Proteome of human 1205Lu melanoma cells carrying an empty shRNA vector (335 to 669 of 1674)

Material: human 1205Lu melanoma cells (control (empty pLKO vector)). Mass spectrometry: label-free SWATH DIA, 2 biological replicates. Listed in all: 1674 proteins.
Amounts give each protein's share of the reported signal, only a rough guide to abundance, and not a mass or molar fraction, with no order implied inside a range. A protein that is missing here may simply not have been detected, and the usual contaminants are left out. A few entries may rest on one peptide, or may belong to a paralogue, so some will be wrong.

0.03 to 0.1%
ABHD14B Protein ABHD14B (cDNA FLJ52723, highly similar to Abhydrolase domain-containing protein 14B)
ACAA2 3-ketoacyl-CoA thiolase, mitochondrial
ACO2 Aconitate hydratase, mitochondrial
ACP1 Low molecular weight phosphotyrosine protein phosphatase
ACTN4 Alpha-actinin-4
ADSL Adenylosuccinate lyase (ASL) (EC 4.3.2.2) (Adenylosuccinase)
AHSA1 Activator of 90 kDa heat shock protein ATPase homolog 1
AIMP1 Aminoacyl tRNA synthase complex-interacting multifunctional protein 1
AK4 Adenylate kinase 4, mitochondrial
ANP32B Acidic leucine-rich nuclear phosphoprotein 32 family member B
ANXA1 Annexin A1
ANXA4 Annexin A4
APOD Apolipoprotein D
ARCN1 Coatomer subunit delta
ASNA1 ATPase ASNA1 (EC 3.6.-.-) (Arsenical pump-driving ATPase) (Arsenite-stimulated ATPase)
ATL3 Atlastin-3
ATP5F1C ATP synthase F(1) complex subunit gamma, mitochondrial
ATP6V1A V-type proton ATPase catalytic subunit A
CAD CAD protein
CAT Catalase
CDC42 Cell division control protein 42 homolog
CISD2 CDGSH iron-sulfur domain-containing protein 2
CLIC4 Chloride intracellular channel protein 4
CMPK1 UMP-CMP kinase
COMT Catechol O-methyltransferase
COPB1 Coatomer subunit beta
COPE Coatomer subunit epsilon
CPOX Oxygen-dependent coproporphyrinogen-III oxidase, mitochondrial
CTSC Dipeptidyl peptidase 1
DBNL Drebrin-like protein
DCPS m7GpppX diphosphatase
DHX9 ATP-dependent RNA helicase A
DLST Dihydrolipoyllysine-residue succinyltransferase component of 2-oxoglutarate dehydrogenase complex, mitochondrial
DPYSL2 Dihydropyrimidinase-related protein 2
EHD1 EH domain-containing protein 1 (EH-domain containing 1, isoform CRA_a)
EIF3F Eukaryotic translation initiation factor 3 subunit F
EIF4A1 Eukaryotic initiation factor 4A-I
EMD Emerin
ERO1A ERO1-like protein alpha
ESD S-formylglutathione hydrolase
ESYT1 Extended synaptotagmin-1
ETFA Electron transfer flavoprotein subunit alpha, mitochondrial
ETHE1 Persulfide dioxygenase ETHE1, mitochondrial
FARSA Phenylalanine--tRNA ligase alpha subunit
FDPS Farnesyl pyrophosphate synthase
FUBP1 Far upstream element-binding protein 1
GALK1 Galactokinase
GART Trifunctional purine biosynthetic protein adenosine-3
GDI2 Rab GDP dissociation inhibitor beta
GFPT1 Glutamine--fructose-6-phosphate aminotransferase [isomerizing] 1
GOT1 Aspartate aminotransferase, cytoplasmic
GSTM3 Glutathione S-transferase Mu 3
GTF2I General transcription factor II-I
HIBADH 3-hydroxyisobutyrate dehydrogenase, mitochondrial
HNRNPH1 Heterogeneous nuclear ribonucleoprotein H
HSD17B10 3-hydroxyacyl-CoA dehydrogenase type-2
HSD17B4 Peroxisomal multifunctional enzyme type 2
IDH2 Isocitrate dehydrogenase [NADP], mitochondrial
IDH3A Isocitrate dehydrogenase [NAD] subunit alpha, mitochondrial
IGF2BP2 Insulin-like growth factor 2 mRNA-binding protein 2
ITGA6 Integrin alpha-6
ITGAV Integrin alpha-V
ITGB1 Integrin beta-1
ITGB3 Integrin beta-3
KLC1 Kinesin light chain 1
LAMC1 Laminin subunit gamma-1
LAMP1 Lysosome-associated membrane glycoprotein 1
LAMP2 Lysosome-associated membrane glycoprotein 2
LASP1 LIM and SH3 domain protein 1
LOXL3 Lysyl oxidase homolog 3
LRRC47 Leucine-rich repeat-containing protein 47
MAGED2 Melanoma-associated antigen D2
MAPK1 Mitogen-activated protein kinase 1
MAT2A S-adenosylmethionine synthase isoform type-2
MCM7 DNA replication licensing factor MCM7
MOGS Mannosyl-oligosaccharide glucosidase
MTAP S-methyl-5'-thioadenosine phosphorylase (EC 2.4.2.28) (5'-methylthioadenosine phosphorylase) (MTA phosphorylase) (MTAP) (MTAPase)
MTPN Myotrophin
MVP Major vault protein
MYH10 Myosin-10
MYL12A Myosin regulatory light chain 12A (Myosin regulatory light chain MRCL3, isoform CRA_b)
NAP1L4 Nucleosome assembly protein 1-like 4
NME1-NME2 Nucleoside diphosphate kinase (EC 2.7.4.6)
NPEPPS Aminopeptidase (EC 3.4.11.-)
NUDC Nuclear migration protein nudC
NUTF2 Nuclear transport factor 2
P3H3 Prolyl 3-hydroxylase 3
P4HA2 Prolyl 4-hydroxylase subunit alpha-2
PA2G4 Proliferation-associated protein 2G4
PAICS Bifunctional phosphoribosylaminoimidazole carboxylase/phosphoribosylaminoimidazole succinocarboxamide synthetase
PBK Lymphokine-activated killer T-cell-originated protein kinase
PFN2 Profilin
PLBD2 Putative phospholipase B-like 2
PLIN3 Perilipin-3
PLOD2 Procollagen-lysine,2-oxoglutarate 5-dioxygenase 2
PMVK Phosphomevalonate kinase
POGLUT3 Protein O-glucosyltransferase 3
POR NADPH--cytochrome P450 reductase
PPP1CA Serine/threonine-protein phosphatase PP1-alpha catalytic subunit
PRKAR1A cAMP-dependent protein kinase type I-alpha regulatory subunit
PRPS1 Ribose-phosphate pyrophosphokinase 1
PSMA3 Proteasome subunit alpha type-3
PSMA5 Proteasome subunit alpha type-5
PSMB5 Proteasome subunit beta type-5
PSMB6 Proteasome subunit beta type-6
PSMC1 26S proteasome regulatory subunit 4
PSMC6 26S proteasome regulatory subunit 10B
PSMD14 26S proteasome non-ATPase regulatory subunit 14
PSMD2 26S proteasome non-ATPase regulatory subunit 2
PSMD8 26S proteasome non-ATPase regulatory subunit 8
PSME2 Proteasome activator complex subunit 2
PSME3 Proteasome activator complex subunit 3
PSPH Phosphoserine phosphatase
PYCR1 Pyrroline-5-carboxylate reductase (EC 1.5.1.2)
QARS1 Glutamine--tRNA ligase
RAB5C Ras-related protein Rab-5C
RANGAP1 Ran GTPase-activating protein 1
RCN1 Reticulocalbin-1
RECQL ATP-dependent DNA helicase Q1
RHOC Rho-related GTP-binding protein RhoC
RIC8A Chaperone Ric-8A
RPL13A 60S ribosomal protein L13a
RPL15 Ribosomal protein L15
RPL23 Large ribosomal subunit protein uL14
RPL24 60S ribosomal protein L24
RPL27 Large ribosomal subunit protein eL27
RPL3 Large ribosomal subunit protein uL3
RPL5 Large ribosomal subunit protein uL18
RPLP1 Large ribosomal subunit protein P1
RPS11 Small ribosomal subunit protein uS17
RPS21 40S ribosomal protein S21
RPS7 Small ribosomal subunit protein eS7
RTN4 Reticulon
SCCPDH Saccharopine dehydrogenase-like oxidoreductase
SEC31A Protein transport protein Sec31A
SEPTIN7 Septin-7
SFXN1 Sideroflexin-1
SLC25A3 Phosphate carrier protein, mitochondrial
SLIRP SRA stem-loop-interacting RNA-binding protein, mitochondrial
SNX3 Sorting nexin-3
SOD1 Superoxide dismutase [Cu-Zn]
SPTAN1 Spectrin alpha chain, non-erythrocytic 1
SQSTM1 Sequestosome-1
SRPRB Signal recognition particle receptor subunit beta
SRRT Serrate RNA effector molecule homolog
SSBP1 Single-stranded DNA-binding protein, mitochondrial
SSR1 Translocon-associated protein subunit alpha
ST13 Hsc70-interacting protein
STOML2 Stomatin-like protein 2, mitochondrial
STRAP Serine-threonine kinase receptor-associated protein
SUCLG1 Succinate--CoA ligase [ADP/GDP-forming] subunit alpha, mitochondrial
SUGT1 Protein SGT1 homolog
TARS1 Threonine--tRNA ligase 1, cytoplasmic
TBCB Tubulin-folding cofactor B
TFG Protein TFG
TMEM109 Voltage-gated monoatomic cation channel TMEM109
TPD52L2 Tumor protein D54
TPP1 Tripeptidyl-peptidase 1
TSN Translin
TTLL12 Tubulin--tyrosine ligase-like protein 12
TUBG1 Tubulin gamma-1 chain
UBA2 SUMO-activating enzyme subunit 2
UBE2K Ubiquitin-conjugating enzyme E2 K
UGGT1 UDP-glucose:glycoprotein glucosyltransferase 1
VAPB Vesicle-associated membrane protein-associated protein B/C
VPS35 Vacuolar protein sorting-associated protein 35
WDR1 WD repeat-containing protein 1
XPO1 Exportin-1
XRCC5 X-ray repair cross-complementing protein 5

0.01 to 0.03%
ACAA1 3-ketoacyl-CoA thiolase, peroxisomal
ACAT2 Acetyl-CoA acetyltransferase, cytosolic
AHNAK Neuroblast differentiation-associated protein AHNAK
AIMP2 Aminoacyl tRNA synthase complex-interacting multifunctional protein 2
AKR1A1 Aldo-keto reductase family 1 member A1
ALDH7A1 Alpha-aminoadipic semialdehyde dehydrogenase
AP1B1 AP-1 complex subunit beta-1
APEX1 DNA-(apurinic or apyrimidinic site) lyase (EC 4.2.99.18)
ARF1 ADP-ribosylation factor 1
ARL3 ADP-ribosylation factor-like protein 3
ARPC2 Actin-related protein 2/3 complex subunit 2
ARPC5L Actin-related protein 2/3 complex subunit 5-like protein
ATP5PB ATP synthase peripheral stalk subunit b, mitochondrial
BLMH Bleomycin hydrolase
BUB3 Mitotic checkpoint protein BUB3
BZW2 Basic leucine zipper and W2 domain-containing protein 2
CAB39 Calcium-binding protein 39
CAPN2 Calpain-2 catalytic subunit
CAPNS1 Calpain small subunit 1
CAPZA1 F-actin-capping protein subunit alpha-1
CAPZB F-actin-capping protein subunit beta
CARS Cysteine--tRNA ligase, cytoplasmic (cDNA FLJ59563, highly similar to Cysteinyl-tRNA synthetase)
CCT7 T-complex protein 1 subunit eta
CDK1 Cell division cycle 2, G1 to S and G2 to M, isoform CRA_a (Cyclin-dependent kinase 1)
CNDP2 Cytosolic non-specific dipeptidase
CNN3 Calponin-3
COPG1 Coatomer subunit gamma-1
CPNE3 Copine-3
CRMP1 Dihydropyrimidinase-related protein 1
CSRP1 Cysteine and glycine-rich protein 1
CTNND1 Catenin delta-1
CUTA Protein CutA
DBI Acyl-CoA-binding protein
DCXR L-xylulose reductase
DDT D-dopachrome decarboxylase
DDX39B Spliceosome RNA helicase DDX39B
DECR1 2,4-dienoyl-CoA reductase [(3E)-enoyl-CoA-producing], mitochondrial
DNAJC7 DnaJ homolog subfamily C member 7
DNPH1 2'-deoxynucleoside 5'-phosphate N-hydrolase 1
DPP3 Dipeptidyl peptidase 3 (EC 3.4.14.4) (Dipeptidyl aminopeptidase III) (Dipeptidyl peptidase III)
DRAP1 Dr1-associated corepressor
DUSP23 Dual specificity protein phosphatase 23
DUT Deoxyuridine 5'-triphosphate nucleotidohydrolase, mitochondrial
ECM1 Extracellular matrix protein 1
EEF1B2 Elongation factor 1-beta
EFHD2 EF-hand domain-containing protein D2
EHD4 EH domain-containing protein 4
EIF2S1 Eukaryotic translation initiation factor 2 subunit 1
EIF3C Eukaryotic translation initiation factor 3 subunit C
EIF3G Eukaryotic translation initiation factor 3 subunit G
EIF3I Eukaryotic translation initiation factor 3 subunit I
EIF3K Eukaryotic translation initiation factor 3 subunit K
EIF4H Eukaryotic translation initiation factor 4H
ENO2 Gamma-enolase
ERP44 Endoplasmic reticulum resident protein 44
ETF1 Eukaryotic peptide chain release factor subunit 1 (cDNA FLJ56175, highly similar to Eukaryotic peptide chain release factor subunit1)
FAHD2A Oxaloacetate tautomerase FAHD2A, mitochondrial
FKBP1A Peptidyl-prolyl cis-trans isomerase FKBP1A
FKBP2 Peptidyl-prolyl cis-trans isomerase FKBP2
GBA Glucosylceramidase (EC 3.2.1.45)
GDI1 Rab GDP dissociation inhibitor alpha
GGCT Gamma-glutamylcyclotransferase
GGH Gamma-glutamyl hydrolase
GMPS GMP synthase [glutamine-hydrolyzing]
GNB1 Guanine nucleotide-binding protein G(I)/G(S)/G(T) subunit beta-1
GPX8 Probable glutathione peroxidase 8
HDGF Hepatoma-derived growth factor
HEXA Beta-hexosaminidase (EC 3.2.1.52)
HINT1 Adenosine 5'-monophosphoramidase HINT1
HPCAL1 Hippocalcin-like protein 1
IDI1 Isopentenyl-diphosphate Delta-isomerase 1
IMMT MICOS complex subunit MIC60 (Mitofilin)
IRGQ Immunity-related GTPase family Q protein
KIF5B Kinesin-1 heavy chain
LONP1 Lon protease homolog, mitochondrial (EC 3.4.21.53) (Lon protease-like protein) (LONP) (Mitochondrial ATP-dependent protease Lon) (Serine protease 15)
MAP1B Microtubule-associated protein 1B
MAP4 Microtubule-associated protein
MAT2B Methionine adenosyltransferase 2 subunit beta
MCM4 DNA replication licensing factor MCM4
MIA-RAB4B HCG2044074, isoform CRA_c (MIA-RAB4B readthrough (NMD candidate))
MSN Moesin
MYDGF Myeloid-derived growth factor
MYL6 Myosin light polypeptide 6
NAPA Alpha-soluble NSF attachment protein
NIPSNAP2 Protein NipSnap homolog 2
NNMT Nicotinamide N-methyltransferase
NRAS GTPase NRas
NSF Vesicle-fusing ATPase
NSUN2 RNA cytosine C(5)-methyltransferase NSUN2
NT5E 5'-nucleotidase
NTPCR Cancer-related nucleoside-triphosphatase (Chromosome 1 open reading frame 57, isoform CRA_a)
NUDT21 Cleavage and polyadenylation specificity factor subunit 5
OTUB1 Ubiquitin thioesterase (EC 3.4.19.12)
P3H4 Endoplasmic reticulum protein SC65
PAIP1 Polyadenylate-binding protein-interacting protein 1
PAK2 Serine/threonine-protein kinase PAK 2
PCNP PEST proteolytic signal-containing nuclear protein
PDCD6 Programmed cell death protein 6
PDHA1 Pyruvate dehydrogenase E1 component subunit alpha, somatic form, mitochondrial
PDIA5 Protein disulfide-isomerase A5
PEPD Xaa-Pro dipeptidase
PFAS Phosphoribosylformylglycinamidine synthase
PGM3 Phosphoacetylglucosamine mutase
PPIC Peptidyl-prolyl cis-trans isomerase C
PSMA2 Proteasome subunit alpha type (EC 3.4.25.1)
PSMA6 Proteasome subunit alpha type (EC 3.4.25.1)
PSMC3 26S proteasome regulatory subunit 6A
PSMD4 26S proteasome non-ATPase regulatory subunit 4 (Proteasome (Prosome, macropain) 26S subunit, non-ATPase, 4, isoform CRA_b)
PTGES3 Prostaglandin E synthase 3
PTPA Serine/threonine-protein phosphatase 2A activator (EC 5.2.1.8) (Phosphotyrosyl phosphatase activator)
RAD23B UV excision repair protein RAD23 homolog B
RAP1GDS1 Rap1 GTPase-GDP dissociation stimulator 1
RBBP7 Histone-binding protein RBBP7
RDH11 Retinol dehydrogenase 11
REXO2 Oligoribonuclease, mitochondrial
RFC4 Replication factor C subunit 4
RIDA 2-iminobutanoate/2-iminopropanoate deaminase
RNPEP Aminopeptidase B
RPL13 Large ribosomal subunit protein eL13
RPL18 60S ribosomal protein L18
RPL22L1 60S ribosomal protein L22-like 1 (HCG15121, isoform CRA_a)
RPL26 Large ribosomal subunit protein uL24
RPL30 60S ribosomal protein L30
RPL35 Large ribosomal subunit protein uL29
RPL8 Large ribosomal subunit protein uL2
RPL9 60S ribosomal protein L9
RPS17 Small ribosomal subunit protein eS17
RPS23 Small ribosomal subunit protein uS12
RPS24 40S ribosomal protein S24
RPS6 Small ribosomal subunit protein eS6
RTCB RNA-splicing ligase RtcB homolog
S100A11 Protein S100-A11
SCARB2 Lysosome membrane protein 2
SCRN1 Secernin-1
SDHB Succinate dehydrogenase [ubiquinone] iron-sulfur subunit, mitochondrial
SEC61A1 cDNA FLJ59739, highly similar to Protein transport protein Sec61 subunit alpha isoform 1
SET Protein SET
SH3GL1 Endophilin-A2
SLC35B2 Adenosine 3'-phospho 5'-phosphosulfate transporter 1
SNRPA U1 small nuclear ribonucleoprotein A
SNRPA1 U2 small nuclear ribonucleoprotein A'
SNX1 Sorting nexin-1
SNX5 Sorting nexin-5
SPR Sepiapterin reductase
SRP68 Signal recognition particle subunit SRP68
SRSF7 Serine/arginine-rich-splicing factor 7
STAT1 Signal transducer and activator of transcription
STXBP1 Syntaxin-binding protein 1
SUCLG2 Succinate--CoA ligase
SUMF2 Inactive C-alpha-formylglycine-generating enzyme 2
TIGAR Fructose-2,6-bisphosphatase TIGAR
TMED10 Transmembrane emp24 domain-containing protein 10
TNS3 Tensin-3
TPM2 Tropomyosin beta chain
TRIM28 Transcription intermediary factor 1-beta
TUBB2A Tubulin beta-2A chain
TUBB3 Tubulin beta-3 chain
TXNDC12 Thioredoxin domain-containing protein 12
TXNRD1 Thioredoxin reductase 1, cytoplasmic
UBE2D3 Ubiquitin-conjugating enzyme E2 D3
UBE2M NEDD8-conjugating enzyme Ubc12
USO1 General vesicular transport factor p115
USP14 Ubiquitin carboxyl-terminal hydrolase 14
VAT1 Synaptic vesicle membrane protein VAT-1 homolog
VDAC1 Non-selective voltage-gated ion channel VDAC1
YWHAH 14-3-3 protein eta